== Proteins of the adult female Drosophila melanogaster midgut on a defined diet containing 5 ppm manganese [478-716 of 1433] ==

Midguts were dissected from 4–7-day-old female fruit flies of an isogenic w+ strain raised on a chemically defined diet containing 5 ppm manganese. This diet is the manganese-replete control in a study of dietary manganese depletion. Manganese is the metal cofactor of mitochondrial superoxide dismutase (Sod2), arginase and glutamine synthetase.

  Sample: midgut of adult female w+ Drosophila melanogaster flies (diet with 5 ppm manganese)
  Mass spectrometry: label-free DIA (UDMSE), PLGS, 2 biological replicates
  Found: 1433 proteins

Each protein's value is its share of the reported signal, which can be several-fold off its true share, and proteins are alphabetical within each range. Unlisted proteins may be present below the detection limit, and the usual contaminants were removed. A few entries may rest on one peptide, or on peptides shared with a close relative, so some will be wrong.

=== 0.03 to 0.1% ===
  Acbp3, Acyl-CoA binding protein 3, isoform A
  Acsf2, Medium-chain acyl-CoA ligase ACSF2, mitochondrial
  Arf4, ADP ribosylation factor 4
  Argl, Argininosuccinate lyase, isoform B
  CAP, CAP_ isoform X
  CG17338, LD28489p
  CG32352, Uncharacterized protein, isoform J
  CG32353, Uncharacterized protein, isoform I
  CG6267, 5' nucleotidase B, isoform D
  cher, Filamin-A
  Cyp12c1, Probable cytochrome P450 12c1, mitochondrial
  Cyp12d1-d, Probable cytochrome P450 12d1 distal, mitochondrial
  Cyp6a21, Probable cytochrome P450 6a21
  Cyp9f3, Cytochrome P450 9f3
  Decay, AT03047p
  Dip-C, Dipeptidase C_ isoform A
  Dmel\CG10550, Uncharacterized protein, isoform B
  Dmel\CG11151, GEO07753p1
  Dmel\CG11893, IP11926p
  Dmel\CG1371, Nodal modulator 3
  Dmel\CG17109, N-acyl-aliphatic-L-amino acid amidohydrolase
  Dmel\CG17544, Acyl-coenzyme A oxidase
  Dmel\CG18493, Serine protease K12H4.7
  Dmel\CG31897, Uncharacterized protein
  Dmel\CG33127, IP10114p
  Dmel\CG43078, Uncharacterized protein, isoform C
  Dmel\CG5028, Isocitrate dehydrogenase (NAD(+)) 3 non-catalytic subunit gamma, isoform D
  Dmel\CG5177, Trehalose 6-phosphate phosphatase
  Dmel\CG6613, Pleckstrin homology and RUN domain containing M1
  Dmel\CG6908, Uncharacterized protein, isoform A
  dre4, FACT complex subunit spt16
  eEF5, Eukaryotic translation initiation factor 5A
  eIF3l, Eukaryotic translation initiation factor 3 subunit L
  ergic53, Ergic53_ isoform A
  Fdh, Alcohol dehydrogenase class-3
  Gale, UDP-glucose 4-epimerase
  GCS2alpha, Glucosidase II subunit alpha
  Glo1, Glyoxalase 1
  GstD9, Glutathione S transferase D9_ isoform A
  Hrb27C, Heterogeneous nuclear ribonucleoprotein 27C
  Hsdl2, Hydroxysteroid dehydrogenase-like protein 2
  Jon65Aiv, Jonah 65Aiv
  JYalpha, Sodium/potassium-transporting ATPase subunit alpha
  Khc, Kinesin heavy chain
  LManIII, Alpha-mannosidase
  lost, LD30155p
  Ltn1, E3 ubiquitin-protein ligase listerin
  Mecr, Enoyl-[acyl-carrier-protein] reductase, mitochondrial
  mEFTu1, Elongation factor Tu
  Mitofilin, MICOS complex subunit MIC60
  Mtpbeta, acetyl-CoA C-acyltransferase
  Myo28B1, Myosin 28B1_ isoform A
  ND-49, Complex I-49kD
  ND-49L, NADH dehydrogenase (Ubiquinone) 49 kDa subunit-like
  NTPase, NTPase_ isoform F
  ome, Omega_ isoform H
  P32, CG6459 protein
  RhoGDI, Rho GDP-dissociation inhibitor 3
  RpL24, Large ribosomal subunit protein eL24
  RpL27, 60S ribosomal protein L27
  RpL28, Large ribosomal subunit protein eL28
  RpLP2, Large ribosomal subunit protein P2
  RpS15, Ribosomal protein S15_ isoform B
  Rpt2, Regulatory particle triple-A ATPase 2_ isoform B
  Rpt4, Regulatory particle triple-A ATPase 4
  Shmt, Serine hydroxymethyltransferase
  Sply, Sphingosine-1-phosphate lyase
  Tace, ADAM 17-like protease
  Tig, Tiggrin
  unc-13, Unc-13_ isoform E
  UQCR-14, Cytochrome b-c1 complex subunit 7
  velo, LD13895p
  wupA, Wings up A_ isoform J

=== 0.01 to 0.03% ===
  2mit, 2mit_ isoform A
  ABCB7, ATP binding cassette subfamily B member 7_ isoform A
  Acat1, Acetyl-CoA acetyltransferase 1, isoform A
  Acox57D-d, Acyl-coenzyme A oxidase
  Adgf-A, Adenosine deaminase-related growth factor A
  Adi1, Acireductone dioxygenase
  Ahcy, Adenosylhomocysteinase
  Aladin, Aladin
  Aldh-III, Aldehyde dehydrogenase
  alpha-Est5, Alpha-Esterase-5_ isoform A
  alphaCOP, Coatomer subunit alpha
  Ank2, Ankyrin 2_ isoform F
  anon-WO0140519.190, CG18418 protein
  Apc2, Adenomatous polyposis coli 2
  Ar4, LD24696p
  Arf102F, ADP ribosylation factor at 102F_ isoform B
  Arpc2, Arp2/3 complex 34 kDa subunit
  BcDNA:GH23906, Uncharacterized protein, isoform T
  bel, Belle_ isoform B
  Bsg, Basigin_ isoform J
  c(3)G, Crossover suppressor on 3 of Gowen
  capt, Adenylyl cyclase-associated protein
  CCT4, T-complex protein 1 subunit delta
  CCT5, Chaperonin containing TCP1 subunit 5_ isoform B
  CG10634, CHK kinase-like domain-containing protein
  CG13132, Uncharacterized protein, isoform A
  CG13665, CHK kinase-like domain-containing protein
  CG15018, LP22879p
  CG18501, Uncharacterized protein, isoform D
  CG2907, Ketoreductase domain-containing protein
  CG31652, FI23230p1
  CG31772, Uncharacterized protein, isoform E
  CG31959, Uncharacterized protein, isoform G
  CG32787, Oligopeptide transporter 1
  CG3950, Uncharacterized protein, isoform H
  CG3960, Uncharacterized protein, isoform X
  CG6239, Uncharacterized protein, isoform K
  CG7483, Eukaryotic initiation factor 4A-III
  CG7553, procollagen-proline 4-dioxygenase
  CG7639, SAM50-like protein CG7639
  chic, Profilin
  clumsy, Clumsy_ isoform B
  COX5B, Cytochrome c oxidase subunit 5B_ isoform A
  COX7A, Cytochrome c oxidase subunit 7A_ isoform B
  CT16355, RE59088p
  Cyp4p2, Probable cytochrome P450 4p2
  Cyp6a13, Probable cytochrome P450 6a13
  Cyp6a23, Probable cytochrome P450 6a23
  Cyp6d2, Probable cytochrome P450 6d2
  cype, Cyclope_ isoform A
  dbeta3GnT, Hexosyltransferase
  dHspB8, LD37169p
  Dmel\CG10477, Uncharacterized protein, isoform A
  Dmel\CG13893, RE68566p
  Dmel\CG1440, Bleomycin hydrolase
  Dmel\CG14516, Aminopeptidase
  Dmel\CG15117, Beta-glucuronidase
  Dmel\CG15128, FI19322p1
  Dmel\CG17687, Cilia- and flagella-associated protein 43
  Dmel\CG3097, RE43153p
  Dmel\CG31075, Uncharacterized protein, isoform B
  Dmel\CG31974, AT24407p
  Dmel\CG34417, Uncharacterized protein, isoform R
  Dmel\CG3734, RE36938p
  Dmel\CG43707, Uncharacterized protein, isoform C
  Dmel\CG4849, 116 kDa U5 small nuclear ribonucleoprotein component
  Dmel\CG5023, GH21596p
  Dmel\CG5946, NADH-cytochrome b5 reductase
  Dmel\CG6178, Luciferin 4-monooxygenase
  Dmel\CG7953, CG7953 protein
  Dmel\CG9799, LD47749p
  dome, Cytokine receptor
  EG:100G10.2, E3 ubiquitin-protein ligase
  eIF2alpha, Eukaryotic translation initiation factor 2 subunit 1
  eIF2gamma, Eukaryotic translation initiation factor 2 subunit 3
  eIF3k, Eukaryotic translation initiation factor 3 subunit K
  eIF3m, Eukaryotic translation initiation factor 3 subunit M
  eRF1, Eukaryotic peptide chain release factor subunit 1
  etaTry, Trypsin eta
  Fancm, DEAD-box ATP-dependent DNA helicase Fancm
  FeCh, Ferrochelatase, mitochondrial
  Fkbp59, FK506-binding protein 59
  Gabat, Gamma-aminobutyric acid transaminase_ isoform A
  Gal, Beta galactosidase_ isoform A
  Galk, GH11113p
  GCC185, FI04457p
  GlyRS, Glycine--tRNA ligase
  Gss1, Glutathione synthetase_ isoform F
  Gss2, Glutathione synthetase
  GstE9, Glutathione S transferase E9
  GstO3, Glutathione S transferase O3
  hiro, Retinoid-inducible serine carboxypeptidase
  HspB8, RE23625p
  Idgf4, Imaginal disc growth factor 4_ isoform C
  Idh3g, Isocitrate dehydrogenase (NAD(+)) 3 non-catalytic subunit gamma, isoform A
  Iswi, Chromatin-remodeling complex ATPase chain Iswi
  Jheh1, Epoxide hydrolase
  Jheh3, Epoxide hydrolase
  Jon99Cii, Serine protease 1
  kcc, GH09271p
  l(2)efl, Protein lethal(2)essential for life
  Ldh, L-lactate dehydrogenase
  LeuRS, Leucyl-tRNA synthetase_ isoform A
  Lrpprc2, EG:BACN32G11.3 protein
  mAcon2, Aconitate hydratase_ mitochondrial
  Mcm5, DNA replication licensing factor Mcm5
  Mgstl, Microsomal glutathione S-transferase-like_ isoform A
  mod, Modulo_ isoform C
  msk, D-Importin 7/RanBP7
  ND-23, NADH dehydrogenase (ubiquinone) 23 kDa subunit
  ND-30, NADH dehydrogenase [ubiquinone] iron-sulfur protein 3, mitochondrial
  ND-B16.6, NADH dehydrogenase (Ubiquinone) B16.6 subunit_ isoform A
  Nedd4, E3 ubiquitin-protein ligase Nedd-4
  Nmt, Glycylpeptide N-tetradecanoyltransferase
  nrv1, Sodium/potassium-transporting ATPase subunit beta-1
  Nt5b, 5' nucleotidase B, isoform E
  Nup93-1, Nuclear pore complex protein Nup93-1
  OstDelta, Oligosaccharide transferase delta subunit_ isoform B
  para, Sodium channel protein para
  PHGPx, Glutathione peroxidase
  phr, Photorepair_ isoform A
  Pld3, GM01519p
  pns, Pinstripe_ isoform A
  Polr1E, LD14127p
  Pp2A-29B, Serine/threonine-protein phosphatase PP2A 65 kDa regulatory subunit
  Prosalpha1, Proteasome subunit alpha type-6
  Prosalpha4, Proteasome subunit alpha type-7-1
  Prosbeta3, Proteasome subunit beta type-3
  Prosbeta6, Proteasome subunit beta type-1
  Prx3, Thioredoxin-dependent peroxide reductase, mitochondrial
  Psat, Phosphoserine aminotransferase
  Pzl, Piezo-type mechanosensitive ion channel component
  Rab2, Ras-related protein Rab-2
  Ret, Ret oncogene_ isoform A
  Rop, Protein ROP
  RpL13A, Large ribosomal subunit protein uL13
  RpL17, Ribosomal protein L17_ isoform E
  RpL27A, Large ribosomal subunit protein uL15
  RpL34a, Large ribosomal subunit protein eL34
  Rpn12, 26S proteasome regulatory complex subunit p30
  RpS10b, Small ribosomal subunit protein eS10B
  RpS11, Small ribosomal subunit protein uS17
  RpS15Ab, Small ribosomal subunit protein uS8B
  RpS20, Small ribosomal subunit protein uS10
  Rpt4R, AT06668p
  Rpt6, 26S proteasome regulatory subunit 8
  scb, Integrin alpha-PS3
  SdhBL, Succinate dehydrogenase [ubiquinone] iron-sulfur subunit_ mitochondrial
  Sec23, Protein transport protein SEC23
  Sf3b3, Splicing factor 3B subunit 3
  sgl, UDP-glucose 6-dehydrogenase
  shi, Shibire_ isoform C
  shv, DnaJ homolog shv
  smid, MIP20544p
  SmydA-9, SET and MYND domain containing_ arthropod-specific_ member 9_ isoform A
  Sod2, Superoxide dismutase [Mn], mitochondrial
  spidey, RH59310p
  srl, Spargel_ isoform D
  svr, Carboxypeptidase D
  Tm2, Tropomyosin 2_ isoform E
  UGP, UTP--glucose-1-phosphate uridylyltransferase
  ValRS, Valyl-tRNA synthetase_ isoform A
  VhaAC39-1, V-type proton ATPase subunit d 1
  VhaAC45, V-type proton ATPase subunit S1
  Vps13B, Vacuolar protein sorting 13B_ isoform A
  yip7, Machete